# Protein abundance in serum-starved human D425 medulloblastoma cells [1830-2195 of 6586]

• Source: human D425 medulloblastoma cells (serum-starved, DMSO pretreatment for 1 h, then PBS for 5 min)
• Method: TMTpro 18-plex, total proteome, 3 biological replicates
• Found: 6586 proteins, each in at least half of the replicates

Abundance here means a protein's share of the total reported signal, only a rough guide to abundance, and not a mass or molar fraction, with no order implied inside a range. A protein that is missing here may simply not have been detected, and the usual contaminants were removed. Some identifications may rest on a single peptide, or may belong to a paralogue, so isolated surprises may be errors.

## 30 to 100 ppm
• AAAS (Aladin)
• AACS (Acetoacetyl-CoA synthetase)
• AARS2 (Alanine--tRNA ligase, mitochondrial)
• ABCB6 (ATP-binding cassette sub-family B member 6)
• ABT1 (Activator of basal transcription 1)
• ACOT1 (Acyl-coenzyme A thioesterase 1)
• ACSF3 (Malonate--CoA ligase ACSF3, mitochondrial)
• AGO2 (Protein argonaute-2)
• AGPS (Alkyldihydroxyacetonephosphate synthase, peroxisomal)
• AK4 (Adenylate kinase 4, mitochondrial)
• AKAP17A (A-kinase anchor protein 17A)
• AKAP8L (A-kinase anchor protein 8-like)
• AKR1B10 (Aldo-keto reductase family 1 member B10)
• ALDH16A1 (Aldehyde dehydrogenase family 16 member A1)
• ALDH3A2 (Aldehyde dehydrogenase family 3 member A2)
• ALDOC (Fructose-bisphosphate aldolase C)
• ANAPC1 (Anaphase-promoting complex subunit 1)
• ANK3 (Ankyrin-3)
• AP3S1 (AP-3 complex subunit sigma-1)
• ARF5 (ADP-ribosylation factor 5)
• ARHGAP1 (Rho GTPase-activating protein 1)
• ARHGAP17 (Rho GTPase-activating protein 17)
• ARHGEF12 (Rho guanine nucleotide exchange factor 12)
• ARHGEF18 (Rho guanine nucleotide exchange factor 18)
• ARID2 (AT-rich interactive domain-containing protein 2)
• ARID3A (AT-rich interactive domain-containing protein 3A)
• ARID3B (AT-rich interactive domain-containing protein 3B)
• ARIH2 (E3 ubiquitin-protein ligase ARIH2)
• ARL6 (ADP-ribosylation factor-like protein 6)
• ARPC2 (Actin-related protein 2/3 complex subunit 2)
• ARPC3 (Actin-related protein 2/3 complex subunit 3)
• ARRB1 (Beta-arrestin-1)
• ATP11C (Phospholipid-transporting ATPase IG)
• ATP2C1 (Calcium-transporting ATPase type 2C member 1)
• ATP6V0A1 (V-type proton ATPase 116 kDa subunit a 1)
• BCAS2 (Pre-mRNA-splicing factor SPF27)
• BCL2L13 (Bcl-2-like protein 13)
• BCL7A (B-cell CLL/lymphoma 7 protein family member A)
• BRAP (BRCA1-associated protein)
• BRD2 (Bromodomain-containing protein 2)
• BRIX1 (Ribosome biogenesis protein BRX1 homolog)
• CAPN1 (Calpain-1 catalytic subunit)
• CAPN2 (Calpain-2 catalytic subunit)
• CARMIL1 (F-actin-uncapping protein LRRC16A)
• CBFB (Core-binding factor subunit beta)
• CCDC25 (Coiled-coil domain-containing protein 25)
• CCDC6 (Coiled-coil domain-containing protein 6)
• CCNT1 (Cyclin-T1)
• CD55 (Complement decay-accelerating factor)
• CDIPT (CDP-diacylglycerol--inositol 3-phosphatidyltransferase)
• CDK6 (Cyclin-dependent kinase 6)
• CERT1 (Ceramide transfer protein)
• CFAP20 (Cilia- and flagella-associated protein 20)
• CFL2 (Cofilin-2)
• CGGBP1 (CGG triplet repeat-binding protein 1)
• CHID1 (Chitinase domain-containing protein 1)
• CHLSN (Protein cholesin)
• CHMP2B (Charged multivesicular body protein 2b)
• CHMP6 (Charged multivesicular body protein 6)
• CLCC1 (Chloride channel CLIC-like protein 1)
• COG1 (Conserved oligomeric Golgi complex subunit 1)
• COMMD2 (COMM domain-containing protein 2)
• COMTD1 (Catechol O-methyltransferase domain-containing protein 1)
• COPS3 (COP9 signalosome complex subunit 3)
• COPS7A (COP9 signalosome complex subunit 7a)
• COPZ1 (Coatomer subunit zeta-1)
• CORO7 (Coronin-7)
• CPSF3 (Cleavage and polyadenylation specificity factor subunit 3)
• CT45A2 (Cancer/testis antigen family 45 member A2)
• CTBP2 (C-terminal-binding protein 2)
• CTNNBL1 (Beta-catenin-like protein 1)
• CUL4A (Cullin-4A)
• CYB5R1 (NADH-cytochrome b5 reductase 1)
• CYB5R3 (NADH-cytochrome b5 reductase 3)
• CYFIP2 (Cytoplasmic FMR1-interacting protein 2)
• CYRIB (CYFIP-related Rac1 interactor B)
• DCPS (m7GpppX diphosphatase)
• DCXR (L-xylulose reductase)
• DDB2 (DNA damage-binding protein 2)
• DDX20 (Probable ATP-dependent RNA helicase DDX20)
• DHCR7 (7-dehydrocholesterol reductase)
• DHFR (Dihydrofolate reductase)
• DHX38 (Pre-mRNA-splicing factor ATP-dependent RNA helicase PRP16)
• DHX57 (Putative ATP-dependent RNA helicase DHX57)
• DNAJA1 (DnaJ homolog subfamily A member 1)
• DNAJC3 (DnaJ homolog subfamily C member 3)
• DNMBP (Dynamin-binding protein)
• DPH5 (Diphthine methyl ester synthase)
• DPY30 (Protein dpy-30 homolog)
• DSTN (Destrin)
• DUT (Deoxyuridine 5'-triphosphate nucleotidohydrolase, mitochondrial)
• DYNC1LI2 (Cytoplasmic dynein 1 light intermediate chain 2)
• ECH1 (Delta(3,5)-Delta(2,4)-dienoyl-CoA isomerase, mitochondrial)
• ECSIT (Evolutionarily conserved signaling intermediate in Toll pathway, mitochondrial)
• EEF1E1 (Eukaryotic translation elongation factor 1 epsilon-1)
• EFHD2 (EF-hand domain-containing protein D2)
• EHD1 (EH domain-containing protein 1)
• EHMT2 (Histone-lysine N-methyltransferase EHMT2)
• EIF4H (Eukaryotic translation initiation factor 4H)
• EMC7 (Endoplasmic reticulum membrane protein complex subunit 7)
• ENO2 (Gamma-enolase)
• EPB41 (Protein 4.1)
• EPS15 (Epidermal growth factor receptor substrate 15)
• ERO1A (ERO1-like protein alpha)
• ESYT1 (Extended synaptotagmin-1)
• ETFA (Electron transfer flavoprotein subunit alpha, mitochondrial)
• EXOC1 (Exocyst complex component 1)
• EXOSC1 (Exosome complex component CSL4)
• EXOSC7 (Exosome complex component RRP42)
• FAM98B (Protein FAM98B)
• FAR1 (Fatty acyl-CoA reductase 1)
• FASTKD2 (FAST kinase domain-containing protein 2, mitochondrial)
• FKBP1A (Peptidyl-prolyl cis-trans isomerase FKBP1A)
• FNDC3A (Fibronectin type-III domain-containing protein 3A)
• FOXK2 (Forkhead box protein K2)
• FSCN1 (Fascin)
• FTO (Alpha-ketoglutarate-dependent dioxygenase FTO)
• FYCO1 (FYVE and coiled-coil domain-containing protein 1)
• GABARAPL2 (Gamma-aminobutyric acid receptor-associated protein-like 2)
• GATAD2B (Transcriptional repressor p66-beta)
• GBF1 (Golgi-specific brefeldin A-resistance guanine nucleotide exchange factor 1)
• GLDC (Glycine dehydrogenase (decarboxylating), mitochondrial)
• GLE1 (mRNA export factor GLE1)
• GLYR1 (Cytokine-like nuclear factor N-PAC)
• GMPPB (Mannose-1-phosphate guanylyltransferase catalytic subunit beta)
• GNB4 (Guanine nucleotide-binding protein subunit beta-4)
• GNG12 (Guanine nucleotide-binding protein G(I)/G(S)/G(O) subunit gamma-12)
• GNGT1 (Guanine nucleotide-binding protein G(T) subunit gamma-T1)
• GNL1 (Guanine nucleotide-binding protein-like 1)
• GPATCH4 (G patch domain-containing protein 4)
• GPHN (Gephyrin)
• GPRIN3 (G protein-regulated inducer of neurite outgrowth 3)
• GRHPR (Glyoxylate reductase/hydroxypyruvate reductase)
• GRWD1 (Glutamate-rich WD repeat-containing protein 1)
• H2AC14 (Histone H2A type 1-J)
• H2AC25 (Histone H2A type 3)
• HAGH (Hydroxyacylglutathione hydrolase, mitochondrial)
• HAT1 (Histone acetyltransferase type B catalytic subunit)
• HBS1L (HBS1-like protein)
• HDGFL3 (Hepatoma-derived growth factor-related protein 3)
• HEBP1 (Heme-binding protein 1)
• HELLS (Lymphoid-specific helicase)
• HEXB (Beta-hexosaminidase subunit beta)
• HINT2 (Adenosine 5'-monophosphoramidase HINT2)
• HMOX2 (Heme oxygenase 2)
• HPRT1 (Hypoxanthine-guanine phosphoribosyltransferase)
• HTT (Huntingtin)
• ILKAP (Integrin-linked kinase-associated serine/threonine phosphatase 2C)
• IPO4 (Importin-4)
• IST1 (IST1 homolog)
• ISY1 (Pre-mRNA-splicing factor ISY1 homolog)
• ITGA6 (Integrin alpha-6)
• ITGB1 (Integrin beta-1)
• KDM2A (Lysine-specific demethylase 2A)
• KEAP1 (Kelch-like ECH-associated protein 1)
• KIF11 (Kinesin-like protein KIF11)
• KMT2D (Histone-lysine N-methyltransferase 2D)
• KNTC1 (Kinetochore-associated protein 1)
• LAMTOR1 (Ragulator complex protein LAMTOR1)
• LARP4 (La-related protein 4)
• LEO1 (RNA polymerase-associated protein LEO1)
• LIG1 (DNA ligase 1)
• LNPK (Endoplasmic reticulum junction formation protein lunapark)
• LYPLA2 (Acyl-protein thioesterase 2)
• MAGEC1 (Melanoma-associated antigen C1)
• MAGT1 (Dolichyl-diphosphooligosaccharide--protein glycosyltransferase subunit MAGT1)
• MAP2K2 (Dual specificity mitogen-activated protein kinase kinase 2)
• MAP2K7 (Dual specificity mitogen-activated protein kinase kinase 7)
• MAP4K4 (Mitogen-activated protein kinase kinase kinase kinase 4)
• MAP4K5 (Mitogen-activated protein kinase kinase kinase kinase 5)
• MAP7D1 (MAP7 domain-containing protein 1)
• MAT2B (Methionine adenosyltransferase 2 subunit beta)
• METAP1 (Methionine aminopeptidase 1)
• METTL3 (N(6)-adenosine-methyltransferase catalytic subunit METTL3)
• MIPEP (Mitochondrial intermediate peptidase)
• MIX23 (Protein MIX23)
• MLH1 (DNA mismatch repair protein Mlh1)
• MMUT (Methylmalonyl-CoA mutase, mitochondrial)
• MORF4L2 (Mortality factor 4-like protein 2)
• MPI (Mannose-6-phosphate isomerase)
• MRPL28 (Large ribosomal subunit protein bL28m)
• MRPL3 (Large ribosomal subunit protein uL3m)
• MRPL44 (Large ribosomal subunit protein mL44)
• MRPL49 (Large ribosomal subunit protein mL49)
• MRPS18B (Small ribosomal subunit protein mS40)
• MRPS23 (Small ribosomal subunit protein mS23)
• MRPS31 (Small ribosomal subunit protein mS31)
• MSI2 (RNA-binding protein Musashi homolog 2)
• MTR (Methionine synthase)
• MXRA7 (Matrix-remodeling-associated protein 7)
• MYCBP (c-Myc-binding protein)
• MYO6 (Unconventional myosin-VI)
• NACA (Nascent polypeptide-associated complex subunit alpha, muscle-specific form)
• NADK2 (NAD kinase 2, mitochondrial)
• NAMPT (Nicotinamide phosphoribosyltransferase)
• NANS (N-acetylneuraminate-9-phosphate synthase)
• NAPG (Gamma-soluble NSF attachment protein)
• NCKAP1 (Nck-associated protein 1)
• NCOR1 (Nuclear receptor corepressor 1)
• NDRG3 (Protein NDRG3)
• NDUFA2 (NADH dehydrogenase [ubiquinone] 1 alpha subcomplex subunit 2)
• NDUFAF3 (NADH dehydrogenase [ubiquinone] 1 alpha subcomplex assembly factor 3)
• NDUFAF4 (NADH dehydrogenase [ubiquinone] 1 alpha subcomplex assembly factor 4)
• NDUFB3 (NADH dehydrogenase [ubiquinone] 1 beta subcomplex subunit 3)
• NDUFB4 (NADH dehydrogenase [ubiquinone] 1 beta subcomplex subunit 4)
• NDUFS7 (NADH dehydrogenase [ubiquinone] iron-sulfur protein 7, mitochondrial)
• NELFA (Negative elongation factor A)
• NELFB (Negative elongation factor B)
• NHP2 (H/ACA ribonucleoprotein complex subunit 2)
• NIPSNAP1 (Protein NipSnap homolog 1)
• NMD3 (60S ribosomal export protein NMD3)
• NOC3L (Nucleolar complex protein 3 homolog)
• NOC4L (Nucleolar complex protein 4 homolog)
• NOL10 (Nucleolar protein 10)
• NOL11 (Nucleolar protein 11)
• NOSIP (Nitric oxide synthase-interacting protein)
• NPM3 (Nucleoplasmin-3)
• NRDC (Nardilysin)
• NSA2 (Ribosome biogenesis protein NSA2 homolog)
• NSD2 (Histone-lysine N-methyltransferase NSD2)
• NUP210 (Nuclear pore membrane glycoprotein 210)
• NUP37 (Nucleoporin Nup37)
• NUP62 (Nuclear pore glycoprotein p62)
• NUP85 (Nuclear pore complex protein Nup85)
• OTUD7B (OTU domain-containing protein 7B)
• OXSR1 (Serine/threonine-protein kinase OSR1)
• PACSIN1 (Protein kinase C and casein kinase substrate in neurons protein 1)
• PACSIN3 (Protein kinase C and casein kinase substrate in neurons protein 3)
• PAFAH1B3 (Platelet-activating factor acetylhydrolase IB subunit alpha1)
• PAIP2 (Polyadenylate-binding protein-interacting protein 2)
• PAPOLA (Poly(A) polymerase alpha)
• PATL1 (Protein PAT1 homolog 1)
• PC (Pyruvate carboxylase, mitochondrial)
• PCBD1 (Pterin-4-alpha-carbinolamine dehydratase)
• PCCA (Propionyl-CoA carboxylase alpha chain, mitochondrial)
• PDCD10 (Programmed cell death protein 10)
• PDCD4 (Programmed cell death protein 4)
• PDCL3 (Phosducin-like protein 3)
• PDXK (Pyridoxal kinase)
• PEA15 (Astrocytic phosphoprotein PEA-15)
• PELP1 (Proline-, glutamic acid- and leucine-rich protein 1)
• PFDN5 (Prefoldin subunit 5)
• PFN2 (Profilin-2)
• PGM5 (Phosphoglucomutase-like protein 5)
• PHF3 (PHD finger protein 3)
• PHIP (PH-interacting protein)
• PHKB (Phosphorylase b kinase regulatory subunit beta)
• PHLDB2 (Pleckstrin homology-like domain family B member 2)
• PICALM (Phosphatidylinositol-binding clathrin assembly protein)
• PLK1 (Serine/threonine-protein kinase PLK1)
• PLS1 (Plastin-1)
• PMPCB (Mitochondrial-processing peptidase subunit beta)
• PPIL2 (RING-type E3 ubiquitin-protein ligase PPIL2)
• PPP1R21 (Protein phosphatase 1 regulatory subunit 21)
• PPP1R7 (Protein phosphatase 1 regulatory subunit 7)
• PPP2R5D (Serine/threonine-protein phosphatase 2A 56 kDa regulatory subunit delta isoform)
• PPP4R1 (Serine/threonine-protein phosphatase 4 regulatory subunit 1)
• PPP4R2 (Serine/threonine-protein phosphatase 4 regulatory subunit 2)
• PPP4R3A (Serine/threonine-protein phosphatase 4 regulatory subunit 3A)
• PPP6R3 (Serine/threonine-protein phosphatase 6 regulatory subunit 3)
• PPWD1 (Peptidylprolyl isomerase domain and WD repeat-containing protein 1)
• PRXL2A (Peroxiredoxin-like 2A)
• PSME3 (Proteasome activator complex subunit 3)
• PSMF1 (Proteasome inhibitor PI31 subunit)
• PSMG1 (Proteasome assembly chaperone 1)
• PSMG2 (Proteasome assembly chaperone 2)
• PTPA (Serine/threonine-protein phosphatase 2A activator)
• PUS1 (Pseudouridylate synthase 1 homolog)
• PYGL (Glycogen phosphorylase, liver form)
• PYM1 (Partner of Y14 and mago)
• RAB14 (Ras-related protein Rab-14)
• RABGGTA (Geranylgeranyl transferase type-2 subunit alpha)
• RBM19 (Probable RNA-binding protein 19)
• RBM47 (RNA-binding protein 47)
• RCN2 (Reticulocalbin-2)
• REPS1 (RalBP1-associated Eps domain-containing protein 1)
• RFC5 (Replication factor C subunit 5)
• RHEB (GTP-binding protein Rheb)
• RNF113A (E3 ubiquitin-protein ligase RNF113A)
• RNF114 (E3 ubiquitin-protein ligase RNF114)
• RPL26L1 (Ribosomal protein uL24-like)
• RPL36 (Large ribosomal subunit protein eL36)
• RPRD1A (Regulation of nuclear pre-mRNA domain-containing protein 1A)
• RPRD1B (Regulation of nuclear pre-mRNA domain-containing protein 1B)
• RPS6KA1 (Ribosomal protein S6 kinase alpha-1)
• SACS (Sacsin)
• SAMM50 (Sorting and assembly machinery component 50 homolog)
• SAP18 (Histone deacetylase complex subunit SAP18)
• SAR1A (Small COPII coat GTPase SAR1A)
• SDE2 (Splicing regulator SDE2)
• SDHB (Succinate dehydrogenase [ubiquinone] iron-sulfur subunit, mitochondrial)
• SEPTIN2 (Septin-2)
• SETD2 (Histone-lysine N-methyltransferase SETD2)
• SFXN2 (Sideroflexin-2)
• SFXN3 (Sideroflexin-3)
• SH3GLB1 (Endophilin-B1)
• SH3KBP1 (SH3 domain-containing kinase-binding protein 1)
• SLC16A1 (Monocarboxylate transporter 1)
• SLC25A1 (Tricarboxylate transport protein, mitochondrial)
• SLC2A1 (Solute carrier family 2, facilitated glucose transporter member 1)
• SLC4A1AP (Kanadaptin)
• SMC5 (Structural maintenance of chromosomes protein 5)
• SMC6 (Structural maintenance of chromosomes protein 6)
• SNRPA1 (U2 small nuclear ribonucleoprotein A')
• SPRYD4 (SPRY domain-containing protein 4)
• SRC (Proto-oncogene tyrosine-protein kinase Src)
• SRCAP (Helicase SRCAP)
• SREK1 (Splicing regulatory glutamine/lysine-rich protein 1)
• SRFBP1 (Serum response factor-binding protein 1)
• STAT1 (Signal transducer and activator of transcription 1-alpha/beta)
• STOM (Stomatin)
• SULT1A1 (Sulfotransferase 1A1)
• SYNE1 (Nesprin-1)
• TARBP2 (RISC-loading complex subunit TARBP2)
• TATDN1 (Deoxyribonuclease TATDN1)
• TBCC (Tubulin-specific chaperone C)
• TBCE (Tubulin-specific chaperone E)
• TCEAL4 (Transcription elongation factor A protein-like 4)
• TCF20 (Transcription factor 20)
• TERF2IP (Telomeric repeat-binding factor 2-interacting protein 1)
• TES (Testin)
• TFIP11 (Tuftelin-interacting protein 11)
• THOC1 (THO complex subunit 1)
• TIMM10 (Mitochondrial import inner membrane translocase subunit Tim10)
• TIMM23 (Mitochondrial import inner membrane translocase subunit Tim23)
• TIPRL (TIP41-like protein)
• TMA16 (Translation machinery-associated protein 16)
• TMED7 (Transmembrane emp24 domain-containing protein 7)
• TMEM209 (Transmembrane protein 209)
• TMEM33 (Transmembrane protein 33)
• TOE1 (Target of EGR1 protein 1)
• TOMM22 (Mitochondrial import receptor subunit TOM22 homolog)
• TP53RK (EKC/KEOPS complex subunit TP53RK)
• TPX2 (Targeting protein for Xklp2)
• TRMT1L (tRNA (guanine(27)-N(2))-dimethyltransferase)
• TST (Thiosulfate sulfurtransferase)
• TUBGCP2 (Gamma-tubulin complex component 2)
• UBQLN4 (Ubiquilin-4)
• UCHL3 (Ubiquitin carboxyl-terminal hydrolase isozyme L3)
• UHRF1 (E3 ubiquitin-protein ligase UHRF1)
• UNC45A (Protein unc-45 homolog A)
• UPF2 (Regulator of nonsense transcripts 2)
• UQCR10 (Cytochrome b-c1 complex subunit 9)
• URB1 (Nucleolar pre-ribosomal-associated protein 1)
• USP11 (Ubiquitin carboxyl-terminal hydrolase 11)
• USP47 (Ubiquitin carboxyl-terminal hydrolase 47)
• UTP25 (U3 small nucleolar RNA-associated protein 25 homolog)
• UTP3 (Something about silencing protein 10)
• VARS2 (Valine--tRNA ligase, mitochondrial)
• VKORC1 (Vitamin K epoxide reductase complex subunit 1)
• VPS13C (Intermembrane lipid transfer protein VPS13C)
• VTA1 (Vacuolar protein sorting-associated protein VTA1 homolog)
• WAPL (Wings apart-like protein homolog)
• WARS2 (Tryptophan--tRNA ligase, mitochondrial)
• WDR46 (WD repeat-containing protein 46)
• WDR75 (WD repeat-containing protein 75)
• WIZ (Protein Wiz)
• XRN1 (5'-3' exoribonuclease 1)
• YTHDC2 (3'-5' RNA helicase YTHDC2)
• YTHDF2 (YTH domain-containing family protein 2)
• ZC3H13 (Zinc finger CCCH domain-containing protein 13)
• ZC3H7A (Zinc finger CCCH domain-containing protein 7A)
• ZNF106 (Zinc finger protein 106)
• ZNF207 (BUB3-interacting and GLEBS motif-containing protein ZNF207)
• ZNF609 (Zinc finger protein 609)
• ZNF622 (Cytoplasmic 60S subunit biogenesis factor ZNF622)